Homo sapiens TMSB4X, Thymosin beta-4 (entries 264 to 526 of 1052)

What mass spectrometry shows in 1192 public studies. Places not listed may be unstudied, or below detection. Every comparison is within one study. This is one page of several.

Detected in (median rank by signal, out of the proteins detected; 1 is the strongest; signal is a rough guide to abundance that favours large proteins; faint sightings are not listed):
intrahepatic cholangiocarcinoma cell lines  no. 150 of 2700 (1 study)
NT2 cells  no. 230 of 6100 (2 studies, 24 to 430)
NIH:OVCAR-3 cells  no. 210 of 4900 (1 study)
dental pulp  no. 89 of 870 (1 study)
medulla oblongata  no. 160 of 2900 (1 study)
143B cells  no. 200 of 4500 (1 study)
iPSC-derived macrophages  no. 180 of 3700 (3 studies, 51 to 1300)
AGS cells  no. 220 of 5300 (3 studies, 180 to 430)
soleus muscle  no. 230 of 5800 (1 study)
astrocytes  no. 170 of 3200 (2 studies, 99 to 250)
SKOV3-IP1 cells  no. 250 of 6300 (1 study)
fibroblastic foci  no. 140 of 2000 (2 studies, 130 to 150)
HEL cells  no. 230 of 5500 (1 study)
LM3 cells  no. 230 of 5300 (1 study)
OCI-AML3 cells  no. 200 of 4100 (3 studies, 87 to 870)
honeycomb cyst airway  no. 190 of 3500 (1 study)
dermal interstitial fluid  no. 120 of 1300 (1 study)
lung airway cells  no. 120 of 1500 (1 study)
A549 cells  no. 240 of 5400 (24 studies, middle half 90 to 1200)
SW1990 cells  no. 270 of 7000 (1 study)
white matter  no. 200 of 3600 (3 studies, 70 to 1400)
substantia nigra  no. 190 of 3200 (4 studies, 68 to 520)
HFF-1 cells  no. 250 of 5400 (3 studies, 110 to 380)
left atrium  no. 250 of 5300 (1 study)
amniotic fluid cells  no. 160 of 2200 (2 studies, 17 to 310)
anus  no. 180 of 2600 (1 study)
coronary artery smooth muscle cells  no. 220 of 3800 (1 study)
SGBS preadipocytes  no. 180 of 2600 (1 study)
HaCaT cells  no. 150 of 1900 (9 studies, middle half 110 to 260)
SeAx cells  no. 210 of 3500 (1 study)
bronchial epithelial cells  no. 220 of 3600 (2 studies, 39 to 400)
cerebral cortex  no. 220 of 3700 (5 studies, 55 to 1400)
colorectal cancer organoid cells  no. 260 of 4700 (2 studies, 10 to 500)
HPNE cells  no. 260 of 4900 (1 study)
frontal cortex  no. 230 of 3700 (5 studies, 20 to 2200)
HFF-1 cells (Homo sapiens with Human betaherpesvirus 5)  no. 270 of 5100 (1 study)
breast cell lines  no. 180 of 2300 (1 study)
lymph node perfusate  no. 150 of 1500 (1 study)
temporal lobe  no. 240 of 3800 (1 study)
C1R cells  no. 180 of 2200 (1 study)
subplate  no. 110 of 830 (1 study)
dorsolateral prefrontal cortex  no. 210 of 2800 (1 study)
dorsal subventricular zone  no. 110 of 770 (1 study)
RD cells  no. 350 of 7700 (2 studies, 290 to 420)
mature scar  no. 150 of 1400 (1 study)
HAP1 cells  no. 350 of 7100 (5 studies, 22 to 3400)
HFE cells  no. 170 of 1700 (1 study)
NCI-H1650 cells  no. 240 of 3300 (1 study)
hESC-derived organoids  no. 350 of 7200 (1 study)
metastatic pancreatic ductal adenocarcinoma tumor  no. 350 of 7000 (1 study)
ReN-derived astrocytes  no. 200 of 2300 (1 study)
A549-ACE2 cells  no. 320 of 5700 (3 studies, 32 to 3300)
transplanted colon organoids  no. 290 of 4700 (1 study)
esophageal epithelium  no. 210 of 2500 (1 study)
vestibular schwannoma  no. 99 of 530 (1 study)
striatum  no. 130 of 840 (1 study)
H441 cells  no. 320 of 5500 (2 studies, 54 to 590)
alveoli  no. 160 of 1400 (1 study)
colorectal adenoma  no. 320 of 5200 (2 studies, 40 to 600)
JeKo-1 cells  no. 330 of 5500 (1 study)
gastric cancer cell lines  no. 390 of 7500 (1 study)
DLD-1 cells  no. 310 of 4600 (5 studies, 150 to 2000)
THP-1 macrophages  no. 250 of 3100 (9 studies, middle half 56 to 330)
oral squamous cell carcinoma  no. 310 of 4600 (1 study)
ovary  no. 280 of 3600 (2 studies, 49 to 500)
HMC3 cells  no. 410 of 8100 (2 studies, 340 to 480)
skin  no. 250 of 3000 (9 studies, middle half 99 to 440)
NCM460 cells  no. 170 of 1300 (1 study)
lens  no. 150 of 980 (1 study)
THP-1 cells (Homo sapiens with Mycobacterium marinum)  no. 260 of 3100 (1 study)
pluripotent stem cells  no. 360 of 5600 (1 study)
H1792 cells  no. 260 of 2900 (1 study)
HEL92.1.7 cells  no. 370 of 5800 (1 study)
parietal cortex  no. 290 of 3700 (1 study)
SCC-25 cells  no. 280 of 3300 (1 study)
AML cells  no. 380 of 6000 (3 studies, 15 to 520)
foreskin fibroblasts  no. 270 of 3000 (3 studies, 18 to 2300)
coronary artery endothelial cells  no. 340 of 4700 (3 studies, 110 to 900)
A549-ACE2 cells (Homo sapiens with Severe acute respiratory syndrome coronavirus 2)  no. 380 of 5700 (3 studies, 50 to 3000)
induced neurons  no. 440 of 7600 (3 studies, 220 to 790)
SW480 and SW620 cells  no. 300 of 3700 (1 study)
pancreatic neuroendocrine neoplasm  no. 420 of 7000 (1 study)
prostate  no. 260 of 2500 (4 studies, 180 to 390)
ileum  no. 300 of 3500 (1 study)
mesenchymal stem cells  no. 420 of 6800 (3 studies, 73 to 2000)
HFE145 cells  no. 250 of 2400 (1 study)
brain  no. 340 of 4500 (4 studies, 200 to 1500)
bronchial epithelial cells (Homo sapiens with Severe acute respiratory syndrome-related coronavirus)  no. 380 of 5400 (1 study)
OSU-CLL cells  no. 150 of 840 (1 study)
gingiva  no. 200 of 1400 (1 study)
stem cell-derived islets  no. 360 of 4700 (1 study)
colon organoids  no. 460 of 7500 (1 study)
K562 cells  no. 400 of 5800 (17 studies, middle half 230 to 1500)
hepatocyte spheroids  no. 300 of 3200 (1 study)
AsPC-1 cells  no. 330 of 4000 (3 studies, 47 to 1900)
bile duct  no. 280 of 2800 (2 studies, 160 to 390)
ES-2 cells  no. 370 of 4800 (1 study)
MKN cells  no. 250 of 2200 (1 study)
cerebellar cortex  no. 180 of 1100 (2 studies, 180 to 190)
bronchial epithelial cells (Homo sapiens with Severe acute respiratory syndrome coronavirus 2)  no. 400 of 5400 (1 study)
N/TERT keratinocytes  no. 380 of 4700 (1 study)
AMO-1 cells  no. 350 of 3900 (2 studies, 15 to 680)
MCF10A cells  no. 320 of 3200 (9 studies, middle half 150 to 580)
carotid atherosclerotic plaque  no. 380 of 4400 (1 study)
blood neutrophils  no. 350 of 3900 (8 studies, middle half 90 to 1000)
VCaP cells  no. 450 of 6300 (2 studies, 220 to 680)
adipocytes  no. 350 of 3700 (2 studies, 200 to 490)
U2OS cells  no. 460 of 6500 (12 studies, middle half 140 to 550)
sonicate fluid  no. 250 of 1900 (2 studies, 18 to 470)
internal thoracic artery endothelial cells  no. 310 of 3000 (1 study)
THP-1 cells (Homo sapiens with Semliki Forest virus)  no. 400 of 4900 (1 study)
small airway  no. 300 of 2600 (1 study)
RCC4 cells  no. 470 of 6300 (1 study)
colon  no. 310 of 2700 (9 studies, middle half 140 to 450)
skeletal muscle myotubes  no. 350 of 3400 (2 studies, 19 to 680)
interventricular septum  no. 440 of 5400 (1 study)
neural retina  no. 170 of 810 (1 study)
iPSC-derived astrocytes (Homo sapiens with JC polyomavirus)  no. 530 of 7600 (1 study)
meibomian gland carcinoma cells  no. 370 of 3800 (1 study)
HSMM-C3 cells  no. 390 of 4100 (1 study)
U-937 cells  no. 430 of 4900 (7 studies, 11 to 3700)
seminal vesicle  no. 260 of 1800 (1 study)
cord blood plasma  no. 76 of 150 (1 study)
lymph  no. 99 of 250 (1 study)
testicular peritubular cells  no. 320 of 2600 (2 studies, 9 to 620)
cerebrospinal fluid  no. 180 of 840 (22 studies, middle half 110 to 280)
iPSC-derived cardiac cells  no. 530 of 6800 (1 study)
occipital artery  no. 420 of 4200 (1 study)
urothelial tumoroids  no. 400 of 3800 (1 study)
occipital cortex  no. 400 of 3800 (1 study)
dermal lymphatic endothelial cells  no. 440 of 4600 (1 study)
right atrium  no. 470 of 5200 (2 studies, 290 to 650)
pheochromocytoma cells  no. 390 of 3600 (1 study)
urothelial tumor cells  no. 400 of 3700 (1 study)
cerebrospinal fluid (Homo sapiens with Streptococcus pneumoniae)  no. 84 of 160 (1 study)
MSTO-211H spheroids  no. 130 of 360 (1 study)
U-87 MG cells  no. 570 of 7400 (3 studies, 83 to 590)
tumor  no. 530 of 6200 (1 study)
keratinocytes  no. 440 of 4100 (4 studies, 62 to 3300)
gingival crevicular fluid  no. 210 of 880 (1 study)
SUM159PT cells  no. 510 of 5400 (4 studies, 200 to 740)
TEX cells  no. 580 of 6800 (1 study)
cerebellar white matter  no. 210 of 890 (1 study)
HFF-1 cells (Homo sapiens with Monkeypox virus)  no. 390 of 3000 (1 study)
trigeminal ganglion  no. 340 of 2300 (1 study)
SH-SY5Y cells  no. 610 of 7300 (10 studies, middle half 79 to 1300)
Panc 10.05 cells  no. 530 of 5500 (1 study)
iPSC-derived microglia  no. 400 of 3100 (3 studies, 3 to 3800)
intestine  no. 350 of 2400 (2 studies, 100 to 600)
temporal artery  no. 470 of 4200 (1 study)
iPSC-derived cardiomyocytes  no. 590 of 6500 (3 studies, 340 to 770)
MDA-MB-231 cells  no. 480 of 4100 (33 studies, middle half 89 to 1600)
aqueous humor  no. 210 of 780 (5 studies, 180 to 380)
carotid artery  no. 340 of 2200 (1 study)
exocrine pancreas  no. 570 of 5800 (2 studies, 140 to 1000)
vagina (microbial community with Homo sapiens)  no. 170 of 520 (1 study)
breast  no. 490 of 4200 (4 studies, 88 to 1400)
MCF7 cells  no. 520 of 4600 (25 studies, middle half 220 to 2500)
spinal cord  no. 220 of 820 (1 study)
skin-derived mast cells  no. 490 of 4100 (1 study)
vitreous humor  no. 190 of 600 (2 studies, 140 to 240)
NCI-H23 cells  no. 570 of 5400 (2 studies, 270 to 880)
WM-266-4 cells  no. 390 of 2500 (1 study)
glioblastoma primary cells  no. 440 of 3200 (1 study)
peripheral nerve  no. 170 of 450 (1 study)
HK-2 cells  no. 540 of 4600 (2 studies, 6 to 1100)
Ramos cells  no. 540 of 4500 (5 studies, 360 to 3100)
blood plasma (Homo sapiens with Severe acute respiratory syndrome coronavirus 2)  no. 140 of 290 (1 study)
A-498 cells  no. 470 of 3300 (1 study)
glomeruli  no. 330 of 1600 (3 studies, 180 to 490)
RPE1 cells  no. 460 of 3000 (3 studies, 310 to 2600)
cardiac organoids  no. 690 of 6600 (1 study)
neural progenitor cells  no. 640 of 5700 (5 studies, 7 to 5000)
glomerulus  no. 360 of 1800 (5 studies, 90 to 1300)
platelet-rich fibrin  no. 120 of 180 (1 study)
LX-2 cells  no. 730 of 7300 (2 studies, 56 to 1400)
MEG-01 cells  no. 740 of 7400 (1 study)
blood plasma  no. 180 of 440 (16 studies, middle half 150 to 250)
OCI-AML2 cells  no. 580 of 4400 (2 studies, 50 to 1100)
T cells  no. 510 of 3300 (6 studies, 16 to 1000)
air-liquid interface bronchial epithelial cultures (Homo sapiens with Rhinovirus C)  no. 380 of 1900 (1 study)
kidney stone  no. 180 of 400 (1 study)
meningioma  no. 290 of 1100 (3 studies, 140 to 1100)
T24 cells  no. 710 of 6100 (2 studies, 370 to 1000)
buccal epithelial cells  no. 190 of 440 (1 study)
saliva (microbial community with Homo sapiens)  no. 340 of 1400 (1 study)
endothelial cells  no. 610 of 4300 (1 study)
vertebra  no. 720 of 5700 (1 study)
left ventricle  no. 650 of 4700 (4 studies, 350 to 970)
HCT116 cells  no. 700 of 5300 (18 studies, middle half 270 to 2200)
distal colon  no. 380 of 1600 (1 study)
TT cells  no. 860 of 8100 (1 study)
uterine fluid  no. 470 of 2400 (1 study)
follicular fluid  no. 300 of 980 (1 study)
iPSC-derived midbrain progenitor cells  no. 780 of 6700 (1 study)
proximal colon  no. 380 of 1600 (1 study)
naive B cells  no. 560 of 3300 (2 studies, 51 to 1100)
cortex-derived Silk-Ovarioids  no. 240 of 580 (1 study)
hTERT RPE-1 cells  no. 830 of 7100 (3 studies, 400 to 3900)
blood serum  no. 210 of 460 (6 studies, 160 to 300)
brainstem organoids  no. 550 of 3000 (1 study)
organotypic epidermis  no. 820 of 6700 (1 study)
OV81.2 cells  no. 860 of 7200 (1 study)
LS174T cells  no. 700 of 4700 (2 studies, 50 to 1300)
urine  no. 370 of 1300 (4 studies, 230 to 470)
liver  no. 720 of 4800 (12 studies, middle half 470 to 1600)
chorionic villus  no. 270 of 680 (1 study)
coronary artery  no. 320 of 880 (1 study)
cerebellum  no. 660 of 3800 (3 studies, 470 to 800)
melanoma  no. 920 of 7300 (3 studies, 340 to 2600)
synovial membrane  no. 900 of 7000 (1 study)
RMG-1 cells  no. 550 of 2500 (1 study)
ERα-CALUX cells  no. 750 of 4700 (1 study)
skeletal muscle  no. 590 of 2900 (6 studies, 420 to 2600)
KYSE-270 cells  no. 1000 of 8300 (1 study)
induced pluripotent stem cells  no. 910 of 6700 (16 studies, middle half 240 to 1800)
MKN45 cells  no. 560 of 2400 (1 study)
A549 cells (Homo sapiens with Human adenovirus C serotype 5)  no. 850 of 5600 (1 study)
SK-HEP-1 cells  no. 690 of 3600 (1 study)
medulloblastoma  no. 1000 of 7700 (2 studies, 870 to 1100)
heart left ventricle  no. 750 of 4300 (4 studies, 560 to 3100)
fibroblasts  no. 800 of 4700 (2 studies, 160 to 1400)
muscle-tendon tissue  no. 650 of 3000 (1 study)
oocytes  no. 520 of 1900 (1 study)
2102Ep cells  no. 680 of 3200 (1 study)
MCF7-TR cells  no. 430 of 1300 (1 study)
HSC-6 cells  no. 690 of 3200 (1 study)
brain organoids (Homo sapiens with Oropouche virus)  no. 870 of 5200 (1 study)
SW620 cells  no. 860 of 5000 (4 studies, 24 to 2800)
retina  no. 560 of 2100 (1 study)
SK-N-BE(2) cells  no. 1000 of 6600 (2 studies, 910 to 1100)
myospheres  no. 620 of 2500 (1 study)
osteoblasts  no. 1000 of 7100 (1 study)
3D bone model  no. 730 of 3300 (1 study)
terminal ileum  no. 500 of 1500 (1 study)
medulloblastoma tumor  no. 1200 of 8300 (1 study)
Huh7 cells  no. 1200 of 8200 (5 studies, 25 to 7200)
ventricular zone  no. 660 of 2600 (1 study)
KM12 cells  no. 850 of 4300 (1 study)
myocardium  no. 710 of 2800 (1 study)
podocytes  no. 660 of 2400 (1 study)
skull  no. 970 of 5100 (1 study)
dermal microvascular endothelial cells  no. 1100 of 6700 (2 studies, 460 to 1800)
SK-N-BE(2) cells (Homo sapiens with Human alphaherpesvirus 3)  no. 1000 of 5600 (1 study)
sputum  no. 370 of 740 (2 studies, 160 to 590)
HCA2 fibroblasts  no. 610 of 2000 (1 study)
ovarian carcinoma  no. 910 of 4400 (1 study)
medulla-derived Silk-Ovarioids  no. 330 of 580 (1 study)
LS180 cells  no. 1500 of 11000 (1 study)
cultured adipocytes  no. 1100 of 6000 (1 study)
liver metastasis  no. 1200 of 7000 (1 study)
pancreas  no. 710 of 2600 (5 studies, 520 to 1500)
SW1463 cells  no. 1300 of 8600 (1 study)
glioblastoma  no. 940 of 4300 (6 studies, 84 to 4900)
cortical plate  no. 730 of 2600 (1 study)
A431 cells  no. 1100 of 6200 (2 studies, 1000 to 1200)
HEK293 cells  no. 1200 of 7100 (20 studies, middle half 640 to 2300)
appendix  no. 650 of 2000 (1 study)
kidney  no. 730 of 2500 (3 studies, 460 to 1600)
Caco-2 cells  no. 1200 of 6800 (3 studies, 150 to 3900)
sural nerve  no. 450 of 920 (1 study)
MOLT-4 cells  no. 1100 of 5600 (2 studies, 720 to 1500)
PEO1 cells  no. 1200 of 6300 (1 study)